## TANGO2, Transport and Golgi organization protein 2 homolog in Homo sapiens [Q6ICL3]

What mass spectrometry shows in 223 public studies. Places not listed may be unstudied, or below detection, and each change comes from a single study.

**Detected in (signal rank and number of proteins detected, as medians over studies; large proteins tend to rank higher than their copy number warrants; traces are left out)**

  intervertebral disc: #240 of 1400 (1 study)
  red blood cells: #190 of 760 (5 studies, 110 to 330)
  blood: #360 of 2200 (2 studies, 320 to 410)
  CD8+ CAR-T cells: #670 of 6400 (1 study)
  colon organoids: #780 of 7500 (1 study)
  bone marrow reticulocytes: #410 of 1700 (1 study)
  left ventricle myocardium: #520 of 2700 (1 study)
  EBC-1 cells: #1000 of 7100 (1 study)
  reticulocytes: #410 of 1200 (1 study)
  KM12SM cells: #1100 of 6700 (1 study)
  platelets: #830 of 3300 (6 studies, 690 to 1300)
  KM12C cells: #1200 of 6800 (1 study)
  right ventricle myocardium: #780 of 2600 (1 study)
  left ventricle: #1100 of 5000 (5 studies, 800 to 1200)
  intervertebral disc (Homo sapiens with Mycobacterium tuberculosis): #610 of 1400 (1 study)
  interventricular septum: #1200 of 5400 (1 study)
  thrombus: #730 of 1800 (2 studies, 660 to 800)
  heart left ventricle: #1100 of 4300 (4 studies, 1000 to 1200)
  left atrium: #1300 of 5300 (1 study)
  mural thrombus: #750 of 1700 (1 study)
  colon goblet cells: #1500 of 6800 (1 study)
  heart: #1100 of 3100 (4 studies, 980 to 1300)
  drain fluid: #730 of 1500 (1 study)
  anterior lens capsule: #1400 of 5500 (1 study)
  breast: #1700 of 7300 (1 study)
  HT-29 cells: #1900 of 9400 (2 studies, 1700 to 2100)
  carotid artery: #920 of 2200 (1 study)
  intermediate monocytes: #1400 of 4100 (1 study)
  blood platelets: #1300 of 3200 (3 studies, 630 to 1300)
  pelvis bone marrow: #1600 of 5500 (1 study)
  skull bone marrow: #1500 of 4300 (1 study)
  gingival crevicular fluid (Homo sapiens with microbial community): #1200 of 2500 (1 study)
  neutrophils: #1500 of 3900 (2 studies, 990 to 2000)
  right atrium: #1700 of 5200 (2 studies, 1200 to 2200)
  imBMEP-A cells: #1400 of 3500 (1 study)
  transplanted colon organoids: #1600 of 4700 (1 study)
  colorectal tumor: #2400 of 10000 (1 study)
  vertebra bone marrow: #1800 of 5400 (1 study)
  iPSC-derived astrocytes: #2100 of 6900 (2 studies, 1900 to 2300)
  peripheral blood mononuclear cells: #2000 of 6300 (3 studies, 1900 to 3500)
  adrenal gland: #2100 of 6900 (2 studies, 850 to 3400)
  pancreatic islets: #2100 of 6900 (1 study)
  prostate: #1800 of 4700 (2 studies, 1700 to 1800)
  H460 cells: #2200 of 6500 (1 study)
  iPSC-derived microglia: #2200 of 6500 (3 studies, 1700 to 3400)
  infected red blood cells (Plasmodium falciparum with Homo sapiens): #1200 of 1900 (1 study)
  subcutaneous adipose tissue: #1900 of 4800 (2 studies, 1900 to 2000)
  white matter: #1700 of 3600 (1 study)
  pelvis: #2100 of 5400 (1 study)
  soleus muscle: #1700 of 3600 (1 study)
  prostate cancer cells: #2700 of 8400 (2 studies, 1300 to 4100)
  blood neutrophils: #1900 of 4100 (5 studies, 1400 to 2200)
  dorsolateral prefrontal cortex: #1600 of 2800 (1 study)
  thoracic aorta: #2500 of 6800 (1 study)
  leukemic stem/progenitor cells: #2700 of 7800 (1 study)
  lung: #2800 of 8300 (2 studies, 2500 to 3100)
  skeletal muscle: #1900 of 3700 (4 studies, 1300 to 2200)
  vertebra: #2400 of 5700 (1 study)
  AML blasts: #2400 of 5800 (2 studies, 1600 to 3300)
  myocardium: #1700 of 2800 (1 study)
  skull: #2100 of 4200 (2 studies)
  medulla oblongata: #1800 of 2900 (1 study)
  brain: #2500 of 5500 (2 studies, 1200 to 3700)
  ovarian tumor: #3200 of 8900 (1 study)
  middle temporal gyrus: #1900 of 3200 (1 study)
  SW1463 cells: #3200 of 8600 (1 study)
  occipital artery: #2200 of 4200 (1 study)
  kidney: #2500 of 5400 (2 studies, 2400 to 2700)
  femoral artery: #2100 of 3600 (1 study)
  adipose tissue mast cells: #1900 of 3000 (1 study)
  frontal cortex: #2200 of 3900 (4 studies, 2000 to 2600)
  meninges: #2000 of 3100 (1 study)
  substantia nigra: #2600 of 5200 (1 study)
  pancreas: #2800 of 6300 (2 studies, 1600 to 4100)
  monocyte-derived macrophages: #2700 of 5700 (6 studies, 1400 to 3200)
  skin: #2600 of 5400 (1 study)
  temporal lobe: #2200 of 3800 (1 study)
  cerebral cortex: #2700 of 5600 (3 studies, 1700 to 3000)
  melanoma: #3100 of 7300 (1 study)
  sensorimotor cortex: #2100 of 3200 (1 study)
  PANC-1 cells: #3400 of 8600 (1 study)
  dermal fibroblasts: #3100 of 7100 (2 studies, 2800 to 3400)
  microglia: #3200 of 7200 (1 study)
  liver: #3000 of 6100 (5 studies, 1200 to 4500)
  mobilized peripheral blood CD34+ cells: #3700 of 8300 (1 study)
  memory T cells: #3000 of 5500 (1 study)
  hippocampus: #2800 of 4700 (2 studies)
  cultured adipocytes: #3200 of 6000 (1 study)
  colon: #3100 of 5800 (2 studies, 1600 to 4700)
  perirhinal cortex: #2900 of 4900 (1 study)
  prefrontal cortex: #2900 of 5100 (2 studies, 850 to 5000)
  brainstem: #2600 of 4000 (1 study)
  mammary epithelial and breast cancer cell lines: #2800 of 4300 (1 study)
  temporal artery: #2700 of 4200 (1 study)
  carotid atherosclerotic plaque: #2800 of 4400 (1 study)
  pancreatic tumor: #3800 of 8200 (2 studies, 3100 to 4600)
  right atrial appendage: #2700 of 3900 (1 study)
  exocrine pancreas: #3500 of 6700 (1 study)
  cerebral organoids: #3300 of 6100 (1 study)
  MV4-11 cells: #3700 of 7400 (3 studies, 1500 to 5000)
  kidney tubulointerstitium: #3600 of 6800 (1 study)
  rectal cancer: #2800 of 4000 (1 study)
  CA1 region of hippocampus: #3200 of 5300 (1 study)
  iPSC-derived macrophages: #3700 of 7200 (2 studies, 3000 to 4500)
  SK-MEL-239 cells: #3000 of 4700 (1 study)
  breast tumor: #3100 of 4900 (1 study)
  kidney cortex: #3600 of 6200 (1 study)
  K562 cells: #4000 of 7700 (7 studies, 3200 to 5700)
  germinal vesicle oocytes: #3600 of 6000 (1 study)
  lung tumor: #3600 of 5900 (2 studies, 3300 to 3800)
  SK-MEL-28 cells: #4900 of 11000 (1 study)
  choroid plexus organoids: #3800 of 6300 (1 study)
  iPSC-derived retinal pigment epithelium: #4100 of 7600 (1 study)
  CD4+CCR6+ T cells: #3400 of 5000 (1 study)
  peripheral blood leukemia cells: #3600 of 5800 (1 study)
  U2OS cells: #4500 of 8800 (2 studies, 3800 to 5300)
  HUVEC: #4600 of 8900 (2 studies, 4000 to 5100)
  pancreatic neuroendocrine neoplasm: #4100 of 7000 (1 study)
  MCF7 cells: #4700 of 8900 (1 study)
  THP-1 macrophages: #3700 of 5500 (3 studies, 3400 to 3800)
  organotypic epidermis: #4200 of 6700 (1 study)
  liver metastasis: #4300 of 7000 (1 study)
  AML cells: #4200 of 6600 (1 study)
  endothelial colony forming cells: #4800 of 8300 (1 study)
  HepG2 cells: #4900 of 8900 (2 studies, 4400 to 5400)
  CD34+ hematopoietic stem/progenitor cells: #4400 of 7000 (1 study)
  liver endothelial cells: #4900 of 8400 (1 study)
  blood outgrowth endothelial cells: #4900 of 8300 (1 study)
  cardiac endothelial cells: #4900 of 8400 (1 study)
  skin tumor: #4300 of 6500 (1 study)
  IMR-90 cells: #4700 of 7500 (1 study)
  articular chondrocytes: #4600 of 7200 (1 study)
  jejunal enterocytes: #4200 of 6200 (1 study)
  metastatic pancreatic ductal adenocarcinoma tumor: #4600 of 7000 (1 study)
  jejunal mucosa: #4400 of 6400 (1 study)
  osteoblasts: #4700 of 7100 (1 study)
  HFFF-TERT fibroblasts (Homo sapiens with Human betaherpesvirus 5): #5000 of 7800 (1 study)
  skin organoid epidermis: #4800 of 7100 (1 study)
  MIA PaCa-2 cells: #5300 of 8600 (1 study)
  mesenchymal stem cells: #5000 of 7500 (1 study)
  lung endothelial cells: #5300 of 8500 (1 study)
  foreskin fibroblasts: #5000 of 7200 (1 study)
  brain endothelial cells: #5500 of 8500 (1 study)
  kidney endothelial cells: #5500 of 8500 (1 study)
  OPM-2 cells: #5500 of 8100 (1 study)
  head and neck squamous cell carcinoma tumor: #5900 of 9200 (1 study)
  lymphoma cell lines: #6000 of 9100 (1 study)
  medulloblastoma: #5700 of 8200 (1 study)
  aortic endothelial cells: #5800 of 8600 (1 study)
  medulloblastoma tumor: #5700 of 8300 (1 study)
  MDA-MB-468 cells: #7000 of 11000 (1 study)

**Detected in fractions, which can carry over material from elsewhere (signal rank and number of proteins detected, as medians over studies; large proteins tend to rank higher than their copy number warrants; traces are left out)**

  blood, depleted of abundant proteins: #200 of 1100 (1 study)
  colorectal cancer organoids, culture medium: #760 of 3700 (1 study)

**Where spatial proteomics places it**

  cytosol: SGBS adipocytes

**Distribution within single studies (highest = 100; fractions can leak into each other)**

  haematopoietic and lymphoid cancer cell lines 100, skin cancer cell lines 83, large intestine cancer cell lines 78, prostate cancer cell lines 64, down to thyroid cancer cells 23
  SK-BR-3 cells 100, MCF7 cells 72, HCC70 cells 57, LCC2 cells 54, down to HCC1187 cells 29
  HCC1419 cells 100, HCC1143 cells 75, MCF7 cells 56, BT-20 cells 45, down to SUM149PT cells 35
  SH-4 cells 100, SK-MEL-1 cells 78, SK-MEL-3 cells 73, G-361 cells 43, down to A375 cells 18
  TALL-104 cells 100, COG-LL-394h cells 61, COG-LL-355h cells 58, Kasumi-10 cells 58, down to BE-13 cells 20
  SNU-182 cells 100, SNU-387 cells 24, HuH-6 cells 13, HepG2 cells 10, down to Huh7 cells 4
  SNU-182 cells 100, SNU-387 cells 24, Huh-6 cells 13, HepG2 cells 10, down to Huh7 cells 4

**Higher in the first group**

  gefitinib (48 h) vs untreated, both with control siRNA — human A431 epidermoid carcinoma cells — 1.4x (n=3)
  bleomycin (60 ug/mL, 72 h) vs DMSO control — human A549 lung adenocarcinoma cells — 2.1x (n=5)
  adrenocortical tumour vs normal adrenal tissue — adrenal gland tissue from children — 2x (n=32)
  osteogenic induction for 14 days vs growth medium (day 0), mock control cells — human ASC/TERT1 adipose-derived mesenchymal stem cells carrying an empty vector — 2x (n=3)
  bone marrow (immature) reticulocytes vs circulating reticulocytes — human bone marrow reticulocytes vs human circulating reticulocytes isolated from peripheral blood — 1.6x (n=4)
  conversion into adipocyte-like cells vs non-converted fibroblasts — normal human dermal fibroblasts cultured in vitro — 9.3x (n=6)
  polychromatophilic stage vs late basophilic stage — FACS-sorted erythroid cells from in vitro differentiation of human CD34+ hematopoietic stem and progenitor cells — 1.9x (n=4)
  gefitinib-resistant HCC827/GR vs parental HCC827 — human HCC827 lung adenocarcinoma cells — 1.8x (n=3)
  chronic heat stress 39 °C for 4 days vs 37 °C, Hsp90α knockout — human HEK293T cells — 1.6x (n=3)
  chronic heat stress 39 °C for 4 days vs 37 °C, Hsp90β knockout — human HEK293T cells — 2.2x (n=3)
  day 7 vs day 0 of differentiation — human imBMEP-A immortalized bone marrow erythroid progenitor cells — 1.8x (n=8)
  serum starvation (0.01% FBS, 1 day) vs complete medium — proliferative early-passage human IMR90 lung fibroblasts — 1.8x (n=3)
  replicative senescence vs proliferative cells — human IMR90 lung fibroblasts — 1.6x (n=4)
  day 1 vs day 0 of neuronal differentiation — H9 human embryonic stem cells differentiating into induced neurons by NGN2 induction — 1.4x (n=2)
  day 2 vs day 0 of neuronal differentiation — H9 human embryonic stem cells differentiating into induced neurons by NGN2 induction — 1.9x (n=2)
  day 4 vs day 0 of neuronal differentiation — H9 human embryonic stem cells differentiating into induced neurons by NGN2 induction — 3.2x (n=2)
  day 6 vs day 0 of neuronal differentiation — H9 human embryonic stem cells differentiating into induced neurons by NGN2 induction — 2.9x (n=2); this study has 3 more such comparisons
  aneurysm tissue without thrombus vs control aorta — infrarenal abdominal aorta tissue from human adults — 3x (n=5)
  day 60 vs day 5 of maturation, wild type — human iPSC-derived cardiomyocytes — 5.3x (n=3)
  day 17 of differentiation vs day 0 — human induced pluripotent stem cells differentiated into keratinocytes in culture — 2.7x (n=5)
  PMA vs untreated, in SNORD127-inactivated cells — human K562 cells with SNORD127 gene inactivated — 4x (n=3)
  PMA vs untreated, in SNORD98-inactivated cells — human K562 cells with SNORD98 gene inactivated — quantified only in SNORD98 KO PMA (n=4)
  PMA vs untreated, in SNORD91A-inactivated cells — human K562 cells with SNORD91A gene inactivated — 3.3x (n=4)
  imatinib vs untreated in K562 — human K562 chronic myeloid leukemia cells and their imatinib-resistant derivative ImR — 1.6x (n=4)
  chromophobe renal cell carcinoma tumour vs adjacent healthy kidney tissue — adjacent non-tumour kidney tissue from patients with chromophobe renal cell carcinoma — quantified only in chRCC tumour (n=10)
  10 nM R1881 vs ethanol vehicle — human LNCaP cells grown in charcoal-stripped serum medium — 2x (n=3)
  long-term estrogen-deprived (LTED) cells in their own estrogen-free medium vs parental cells in normal medium — human MCF7 breast cancer cells — 1.7x (n=3)
  long-term estrogen deprivation vs parental regular medium — human MCF7 breast cancer cells — 1.9x (n=3)
  palbociclib (7 days) vs DMSO, in serum-containing medium — human MDA-MB-231 breast cancer cells — 2.8x (n=2)
  palbociclib (7 days) vs DMSO, serum-free medium for the last 24 h — human MDA-MB-231 breast cancer cells — 3.2x (n=3)
  doxycycline-induced CDS2 knockout vs DMSO vehicle — human MP41 uveal melanoma cells expressing Cas9 with a doxycycline-inducible CDS2 sgRNA — 1.5x (n=3)
  RMC-7977 (168 h) vs DMSO — human PANC-1 pancreatic cancer cells — 2.4x (n=3)
  day 3 vs day 0 of neuronal induction, 2D culture — human ReNcell neural stem cells differentiated into neurons — 4.6x (n=2)
  day 8 vs day 0 of neuronal induction, 2D culture — human ReNcell neural stem cells differentiated into neurons — 5x (n=2)
  day 18 vs day 0 of neuronal induction, 2D culture — human ReNcell neural stem cells differentiated into neurons — 4.8x (n=2)
  day 3 vs day 0 of neuronal induction, 3D culture — human ReNcell neural stem cells differentiated into neurons — 2.6x (n=2); this study has 2 more such comparisons
  differentiation for 10 days vs undifferentiated, wild type — human SH-SY5Y neuroblastoma cells — 1.8x (n=3)
  2 days after wounding vs 1 day after wounding — full-thickness skin biopsies from leg wounds of healthy older adults — 1.5x (n=14)
  7 days after wounding vs 1 day after wounding — full-thickness skin biopsies from leg wounds of healthy older adults — 1.4x (n=14)
  periprosthetic joint infection vs non-infectious arthroplasty failure — sonicate fluid from arthroplasty components removed at revision surgery from people — 1.8x (n=24)
  early-onset Alzheimer's disease vs age-matched cognitively unimpaired younger controls — post-mortem middle temporal lobe grey matter from human donors — 2.5x (n=11)
  late-onset Alzheimer's disease vs age-matched cognitively unimpaired older controls — post-mortem middle temporal lobe grey matter from human donors — 1.6x (n=31)
  PMA-differentiated M0 macrophages vs undifferentiated THP-1 monocytes — PMA-differentiated human THP-1 macrophages vs human THP-1 cells — 2.3x (n=3)
  temozolomide for 6 days vs untreated — human U251 glioblastoma cells under continuous temozolomide treatment — 1.5x (n=5)
  reconditioning with whole blood vs decellularized — tissue-engineered human veins — 5.6x (n=15)

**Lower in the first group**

  EBV infection (2 days) vs uninfected — primary B cells isolated from human peripheral blood and cultured — 1.6x (n=3)
  EBV infection (4 days) vs uninfected — primary B cells isolated from human peripheral blood and cultured — 2.2x (n=3)
  EBV infection (7 days) vs uninfected — primary B cells isolated from human peripheral blood and cultured — 2.4x (n=3)
  EBV infection (14 days) vs uninfected — primary B cells isolated from human peripheral blood and cultured — 2.5x (n=3)
  EBV infection (28 days) vs uninfected — primary B cells isolated from human peripheral blood and cultured — 1.9x (n=3)
  50 µM morphine (24 h) vs untreated — primary human brain microvascular endothelial cells grown in culture — 1.6x (n=3)
  iPSC 201B7 vs parental dermal fibroblasts — human induced pluripotent stem cells 201B7 vs human dermal fibroblasts HDF1388 in culture — 7.6x (n=3)
  lymphocyte-rich hepatocellular carcinoma vs adjacent normal tissue — formalin-fixed paraffin-embedded liver tissue from patients with hepatocellular carcinoma — 1.6x (n=13)
  lung tumor vs normal tumor-adjacent tissue — lung tissue of non-small cell lung cancer patients — 2.1x (n=25)
  large cell neuroendocrine carcinoma vs adenocarcinoma — early-stage non-small cell lung cancer tumours — 1.3x (n=10)
  48 h after enzymatic dissociation vs undissociated monolayer — human induced pluripotent stem cell-derived retinal pigment epithelium monolayers — 1.4x (n=3)
  M2-like polarization (IL-4 + IL-13) vs M0 macrophages — PMA-differentiated human THP-1 macrophages — 1.8x (n=3)
  CPSF6 knockdown vs non-silencing control, both at 39 °C — human U-2 OS osteosarcoma cells — 1.6x (n=4)

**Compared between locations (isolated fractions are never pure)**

  immune-enriched vs tumor-enriched cellular neighborhood — archival FFPE triple-negative breast cancer tissue, laser-microdissected cellular neighborhoods — 3.2x higher (n=4)
  nucleus vs cytosol, resting cells — Homo sapiens CD4+ T cells — 4.7x lower (n=3)
  membrane/organelle fraction vs cytosol, resting cells — Homo sapiens CD4+ T cells — 3.2x lower (n=3)
  islets vs exocrine tissue, non-pregnant — Homo sapiens — 2.1x higher (n=6)